**Homo sapiens VAV2, Guanine nucleotide exchange factor VAV2 (entries 1 to 246 of 492)**

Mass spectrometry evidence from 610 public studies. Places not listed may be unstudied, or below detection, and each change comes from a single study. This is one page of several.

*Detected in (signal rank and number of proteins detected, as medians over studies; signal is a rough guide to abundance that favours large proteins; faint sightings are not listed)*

- SW1463 cells  #310 of 8600 (1 study)
- OV81.2 cells  #330 of 7200 (1 study)
- NCI-H1568 cells  #570 of 7200 (1 study)
- EGI-1 cells  #550 of 5800 (1 study)
- cervical squamous cell carcinoma cells  #590 of 6300 (1 study)
- Merkel cell carcinoma xenograft tumor (Homo sapiens with Mus musculus)  #940 of 11000 (1 study)
- prostate cancer cells  #940 of 9600 (1 study)
- RC-K8 cells  #920 of 7800 (1 study)
- SaOS-2 cells  #800 of 5400 (2 studies, 480 to 1100)
- iPSC-derived midbrain progenitor cells  #900 of 6700 (1 study)
- iPSC-derived astrocytes (Homo sapiens with JC polyomavirus)  #1000 of 7600 (1 study)
- IGROV1 cells  #860 of 5200 (1 study)
- OV231 cells  #1100 of 7200 (1 study)
- cholangiocytes  #1100 of 7500 (1 study)
- LM3 cells  #940 of 5300 (1 study)
- KURAMOCHI cells  #940 of 5100 (1 study)
- MCF7 and T47D cells  #1200 of 7400 (1 study)
- NIH:OVCAR-3 cells  #980 of 4900 (1 study)
- adipose-derived stem cells  #790 of 3100 (1 study)
- DU145 cells  #1100 of 6000 (1 study)
- OKF6/TERT1 cells  #920 of 4100 (1 study)
- CaOV3 cells  #1000 of 5000 (1 study)
- choroid plexus organoids  #1200 of 6300 (1 study)
- low-grade serous ovarian cancer cells  #850 of 3400 (1 study)
- urothelial cells  #1300 of 7500 (1 study)
- renal proximal tubular epithelial cells (Homo sapiens with BK polyomavirus)  #1300 of 7500 (1 study)
- JHOC-5 cells  #1100 of 5100 (1 study)
- urothelial cells (Homo sapiens with BK polyomavirus)  #1300 of 7500 (1 study)
- bone marrow mesenchymal progenitor cells  #880 of 3500 (1 study)
- OVCAR-3 cells  #1400 of 8700 (2 studies, 430 to 2400)
- renal proximal tubular epithelial cells  #1300 of 7500 (1 study)
- lung microvascular endothelial cells  #1000 of 4600 (1 study)
- AsPC-1 cells  #980 of 4000 (3 studies, 960 to 1500)
- GSC456 glioblastoma stem cells  #1300 of 7000 (1 study)
- ES-2 cells  #1100 of 4800 (1 study)
- LM2 cells  #1400 of 7400 (1 study)
- glioma stem cells  #1300 of 7000 (3 studies, 1200 to 3600)
- PEO1 cells  #1300 of 6300 (1 study)
- lung endothelial cells  #1500 of 8500 (1 study)
- primary hepatocytes  #1200 of 5400 (2 studies, 1200 to 1300)
- ovarian clear cell carcinoma cells  #1300 of 6100 (1 study)
- HaCaT cells (Homo sapiens with Human alphaherpesvirus 1)  #1300 of 5800 (1 study)
- monocyte-derived mature dendritic cells  #1100 of 3900 (1 study)
- T24 cells  #1300 of 5700 (3 studies, 770 to 1400)
- mature monocyte-derived dendritic cells  #1100 of 3800 (1 study)
- naive pluripotent stem cells  #1200 of 4300 (1 study)
- monocyte-derived mature dendritic cells (Homo sapiens with Human alphaherpesvirus 2)  #1100 of 3900 (1 study)
- OVSAHO cells  #1200 of 5000 (1 study)
- Panc-1 cells  #1600 of 7800 (3 studies, 1300 to 5300)
- CHME3 cells  #1100 of 3800 (1 study)
- monocyte-derived mature dendritic cells (Homo sapiens with Human alphaherpesvirus 1)  #1100 of 3900 (1 study)
- kidney endothelial cells  #1700 of 8500 (1 study)
- OVCAR-8 cells  #1500 of 6300 (2 studies, 1300 to 1700)
- mature monocyte-derived dendritic cells (Homo sapiens with human herpesvirus 2)  #1200 of 3800 (1 study)
- A-498 cells  #1600 of 7400 (1 study)
- mature monocyte-derived dendritic cells (Homo sapiens with human herpesvirus 1)  #1200 of 3800 (1 study)
- mesangial cells  #1600 of 6800 (1 study)
- H292 cells  #790 of 1700 (1 study)
- kidney tubular epithelial cells  #1900 of 9200 (1 study)
- HFFF2 cells (Homo sapiens with Human betaherpesvirus 5)  #1700 of 6800 (1 study)
- liver endothelial cells  #1900 of 8400 (1 study)
- glioblastoma stem cells  #1200 of 3400 (1 study)
- brain endothelial cells  #1900 of 8500 (1 study)
- Huh7 cells (Homo sapiens with MERS coronavirus)  #1700 of 6900 (1 study)
- NB1 cells  #1900 of 8300 (2 studies, 1800 to 2000)
- sperm  #1700 of 6800 (2 studies, 720 to 2700)
- U251 cells  #1700 of 6600 (2 studies, 1000 to 2400)
- cardiac endothelial cells  #1900 of 8400 (1 study)
- BxPC-3 cells  #1200 of 3400 (2 studies)
- mammary xenograft tumor (Homo sapiens with Mus musculus)  #1900 of 8100 (1 study)
- HFFF2 cells  #1800 of 6700 (1 study)
- A375R cells  #1600 of 5600 (1 study)
- intestinal epithelial cell monolayers  #1600 of 5500 (1 study)
- blood outgrowth endothelial cells  #2000 of 8300 (1 study)
- aortic endothelial cells  #2000 of 8600 (1 study)
- Caco-2 cells  #1600 of 5200 (5 studies, 900 to 3600)
- HaCaT cells  #1600 of 4900 (6 studies, 1300 to 2500)
- kidney  #1800 of 6400 (1 study)
- EBC-1 cells  #1900 of 7100 (1 study)
- SK-MEL-2 cells  #1800 of 6600 (1 study)
- keratinocytes  #1500 of 4200 (4 studies, 1400 to 2200)
- MRC-5 cells (Homo sapiens with Simian adenovirus Y25 with Severe acute respiratory syndrome coronavirus 2)  #1800 of 5900 (1 study)
- kidney cortex  #1800 of 6200 (1 study)
- DAOY cells  #1900 of 7000 (1 study)
- trophectoderm-like cells  #2200 of 8600 (1 study)
- iPSC-derived neuronal cells  #2000 of 7600 (1 study)
- SNU-C5 cells (Homo sapiens with Escherichia coli)  #2200 of 9100 (1 study)
- prostate tumor orthograft (Homo sapiens with Mus musculus)  #1300 of 3000 (1 study)
- VCaP cells  #1800 of 6300 (2 studies, 1800 to 1900)
- cancer cell lines  #1900 of 6600 (1 study)
- HUVEC-CS cells  #1800 of 5900 (1 study)
- liver spheroids  #1800 of 5900 (1 study)
- A2780 cells  #1600 of 4900 (1 study)
- bronchial epithelial cells  #1700 of 5500 (1 study)
- lentoid bodies  #2200 of 8700 (1 study)
- diffuse intrinsic pontine glioma cells  #1500 of 3800 (1 study)
- MCF10A cells  #2000 of 7200 (5 studies, 1900 to 2600)
- NCI-H1650 cells  #1400 of 3300 (1 study)
- N/TERT keratinocytes  #1700 of 4700 (1 study)
- SNU-C5 cells  #2200 of 8000 (1 study)
- iPSC-derived neural cells  #2200 of 8300 (1 study)
- OECM-1 cells  #2000 of 6700 (1 study)
- HT-29 cells  #2300 of 8300 (4 studies, 1600 to 4100)
- HepAD38 cells  #1700 of 4400 (1 study)
- bronchial epithelial cells (Homo sapiens with Severe acute respiratory syndrome coronavirus 2)  #1800 of 5400 (1 study)
- QH cells  #1500 of 3500 (1 study)
- LS1034 cells  #2200 of 7900 (1 study)
- skeletal muscle fibers  #1200 of 2400 (1 study)
- KM12C cells  #2100 of 6800 (1 study)
- Caco-2 cells (Homo sapiens with Severe acute respiratory syndrome coronavirus 2)  #1800 of 5100 (4 studies, 1400 to 3700)
- Huh7 cells  #2200 of 7500 (8 studies, middle half 1900 to 3900)
- MCF-7 cells  #1900 of 5200 (26 studies, middle half 1600 to 2200)
- SK-OV-3 cells  #1700 of 4400 (4 studies, 720 to 2600)
- bronchial epithelial cells (Homo sapiens with Severe acute respiratory syndrome-related coronavirus)  #1900 of 5400 (1 study)
- bladder cancer cell lines  #1800 of 4900 (1 study)
- Huh7 cells (Homo sapiens with SARS coronavirus)  #2100 of 6500 (1 study)
- metastatic pancreatic ductal adenocarcinoma tumor  #2200 of 7000 (1 study)
- LNCaP AI cells  #2100 of 6700 (1 study)
- limbal epithelial stem cells  #1700 of 4100 (1 study)
- A549 cells (Homo sapiens with Simian adenovirus Y25 with Severe acute respiratory syndrome coronavirus 2)  #2100 of 6400 (1 study)
- kidney organoids  #1600 of 3500 (1 study)
- BJ fibroblasts  #1300 of 2500 (1 study)
- KM12L4a cells  #2000 of 5600 (1 study)
- pancreatic tumor  #2500 of 8200 (2 studies, 2400 to 2500)
- adrenal gland  #2200 of 6300 (3 studies, 1100 to 2600)
- pancreatic neuroendocrine neoplasm  #2300 of 7000 (1 study)
- intestinal organoid monolayers (Homo sapiens with microbial community)  #2200 of 6300 (1 study)
- THP-1 macrophages (Homo sapiens with Vaccinia virus)  #2300 of 7200 (1 study)
- lung  #2700 of 9800 (2 studies, 2300 to 3100)
- GP2d cells  #2200 of 6200 (1 study)
- MDA-MB-231-LM2 cells  #2100 of 5600 (1 study)
- hESC-derived organoids  #2400 of 7200 (1 study)
- NCI-H292 cells  #1300 of 2000 (1 study)
- TIG-3 cells  #2300 of 6700 (1 study)
- HCCLM3 cells  #2100 of 5800 (1 study)
- A549 cells (Homo sapiens with Influenza B virus)  #2100 of 5300 (1 study)
- OPM-2 cells  #2600 of 8100 (1 study)
- SKOV3-IP1 cells  #2300 of 6300 (1 study)
- adrenal medulla  #1400 of 2400 (1 study)
- HBEC3-KT cells  #2000 of 4600 (1 study)
- Hs 578T cells  #2200 of 5500 (1 study)
- enteroids  #2300 of 6300 (1 study)
- induced neurons  #2400 of 6700 (4 studies, 2200 to 2800)
- craniopharyngioma  #2200 of 5300 (1 study)
- SiHa cells (Homo sapiens with Human papillomavirus type 16)  #1900 of 3900 (1 study)
- monocytes (Homo sapiens with Zika virus)  #1600 of 2800 (1 study)
- BE(2)-C cells  #2200 of 5400 (2 studies, 1700 to 2700)
- OE19 cells  #1700 of 3200 (1 study)
- cerebral organoids  #2500 of 6800 (5 studies, 1700 to 3400)
- pluripotent stem cell-derived neurons  #1900 of 4100 (1 study)
- luminal progenitor cells  #2300 of 5800 (1 study)
- metastatic tumor  #1400 of 2100 (1 study)
- MRC-5 cells  #2100 of 4700 (2 studies, 1700 to 2400)
- HepG2 cells  #2500 of 7000 (16 studies, middle half 2000 to 3200)
- Calu-3 cells (Homo sapiens with Severe acute respiratory syndrome coronavirus 2)  #2600 of 7400 (4 studies, 2400 to 4100)
- jejunal enterocytes  #2400 of 6200 (1 study)
- LP-1 cells  #2800 of 8100 (1 study)
- exocrine pancreas  #2300 of 5800 (2 studies, 2200 to 2500)
- hepatocyte spheroids  #1800 of 3400 (2 studies, 1500 to 2100)
- hepatocytes  #2000 of 4100 (7 studies, 1700 to 3100)
- monocytes  #1600 of 2800 (1 study)
- Huh1 cells  #2300 of 5900 (2 studies, 2200 to 2500)
- RPTEC/TERT1 cells  #1800 of 3300 (2 studies, 1700 to 1800)
- ovarian carcinoma  #2000 of 4400 (1 study)
- C3A cells  #1800 of 3400 (1 study)
- HFFF-TERT fibroblasts  #2600 of 6900 (2 studies, 2400 to 2800)
- neuroblastoma cells  #1900 of 3800 (1 study)
- HFFF-TERT fibroblasts (Homo sapiens with Vaccinia virus)  #2600 of 6900 (2 studies, 2400 to 2800)
- GAMG cells  #2600 of 7000 (2 studies, 2100 to 3100)
- skin-derived mast cells  #2000 of 4100 (1 study)
- RT-112 cells  #1600 of 2600 (1 study)
- ARPE-19 cells  #2500 of 6600 (2 studies, 1800 to 3200)
- colorectal cancer organoids  #2500 of 6200 (3 studies, 1100 to 2600)
- OE33 cells  #2100 of 4600 (2 studies, 1500 to 2700)
- patient-derived tumoroids  #2600 of 6600 (1 study)
- fibroblasts  #2700 of 7300 (1 study)
- HLE-B3 cells  #2200 of 4600 (1 study)
- iPSC-derived myoblasts  #2400 of 5700 (1 study)
- SH-SY5Y cells  #2800 of 7500 (12 studies, middle half 2300 to 4300)
- BT-474 cells  #2400 of 5800 (4 studies, 2300 to 3800)
- iPSC-derived cardiomyocytes  #3000 of 8800 (2 studies, 1800 to 4200)
- RKO cells  #2500 of 5900 (7 studies, 630 to 2700)
- fibroblasts (Homo sapiens with Murine respirovirus)  #2700 of 7300 (1 study)
- NCI-H660 cells  #3100 of 9500 (1 study)
- prostate cancer organoids  #2700 of 7100 (1 study)
- HEK293A cells  #2100 of 4400 (1 study)
- UPMM2 cells  #1800 of 3000 (1 study)
- KM12SM cells  #2600 of 6700 (1 study)
- differentiated neural progenitor cells  #2500 of 5900 (1 study)
- kidney tubulointerstitium  #2700 of 6800 (1 study)
- Hep3B2.1-7 cells  #2700 of 6600 (1 study)
- exocrine pancreas parenchyma  #2500 of 5900 (1 study)
- A431 cells  #2200 of 4400 (1 study)
- PNT1A cells  #2400 of 5300 (1 study)
- cancer-associated fibroblasts  #2700 of 6700 (2 studies, 2200 to 3200)
- T47D cells  #2400 of 5200 (6 studies, 1600 to 3900)
- MDA-MB-231 cells  #2600 of 6000 (18 studies, middle half 2000 to 3100)
- colon mucosa  #2300 of 4900 (1 study)
- SK-BR-3 cells  #2500 of 5700 (2 studies, 1800 to 3200)
- PC-3 cells  #2900 of 7500 (5 studies, 970 to 4900)
- SW1710 cells  #1700 of 2500 (1 study)
- pancreas  #2600 of 6200 (3 studies, 2300 to 3000)
- pancreatic islets  #2500 of 5800 (2 studies, 2300 to 2700)
- SUM159PT cells  #2600 of 6000 (4 studies, 2300 to 3600)
- NLF cells  #2000 of 3600 (1 study)
- HUVEC  #2700 of 6500 (5 studies, 2200 to 3900)
- C-28/I2 cells  #2100 of 3800 (1 study)
- organotypic epidermis  #2800 of 6700 (1 study)
- pancreatic duct-like organoids  #2400 of 5200 (2 studies, 2300 to 2600)
- 1321N1 cells  #3600 of 11000 (1 study)
- UPMM3 cells  #1900 of 3200 (1 study)
- BT-549 cells  #2900 of 7000 (3 studies, 1800 to 3000)
- telencephalic organoids  #2600 of 5900 (1 study)
- fibroblasts (Homo sapiens with human cytomegalovirus)  #2800 of 6600 (1 study)
- liver  #2400 of 4800 (17 studies, middle half 1900 to 2700)
- chronic lymphocytic leukemia cells  #2100 of 3800 (3 studies, 760 to 2300)
- PSN1 cells  #3300 of 8900 (1 study)
- DLD-1 cells  #3300 of 8900 (3 studies, 810 to 5000)
- foreskin fibroblasts  #3000 of 7200 (1 study)
- iPSC-derived cortical neurons  #2600 of 5500 (2 studies, 1800 to 3400)
- skin  #1900 of 3000 (1 study)
- trophoblast stem cells  #2500 of 5200 (2 studies, 2100 to 3000)
- colon cancer cells  #2700 of 6100 (1 study)
- iPSC-derived neurons  #2900 of 6800 (6 studies, 2000 to 3300)
- BT-20 cells  #3200 of 8100 (1 study)
- HCT116 cells  #2700 of 6000 (24 studies, middle half 2300 to 3100)
- U2OS cells  #2900 of 6700 (7 studies, 900 to 4300)
- K029A cells  #2800 of 6300 (1 study)
- BT40 cells  #2400 of 4600 (1 study)
- HEK293 cells  #3000 of 7100 (19 studies, middle half 2400 to 3700)
- blood  #2100 of 3400 (1 study)
- A375 cells  #2900 of 6500 (8 studies, middle half 1600 to 4200)
- A549 cells  #3100 of 7200 (17 studies, middle half 2600 to 3700)
- HFFF-TERT fibroblasts (Homo sapiens with Human betaherpesvirus 5)  #3000 of 7000 (2 studies, 2800 to 3200)
- A1847 cells  #2400 of 4400 (1 study)
- giant cell tumor of bone cells  #3000 of 7000 (1 study)
- SCC61 cells  #2100 of 3300 (1 study)
- neural stem cells  #3300 of 8400 (2 studies, 3100 to 3600)
- A549 cells (Homo sapiens with Influenza A virus)  #3100 of 7100 (4 studies, 2600 to 4300)
- induced hepatocytes  #2800 of 5900 (1 study)
- ovarian tumor  #3100 of 7300 (3 studies, 2800 to 6000)
- mesenchymal stem cells  #3000 of 6900 (2 studies, 2900 to 3200)
- embryoid bodies  #3100 of 7200 (1 study)
- coronary artery smooth muscle cells  #2300 of 4000 (1 study)
- MIA PaCa-2 cells  #3000 of 6400 (6 studies, 850 to 4400)
- Ramos cells  #3000 of 6700 (2 studies, 2800 to 3200)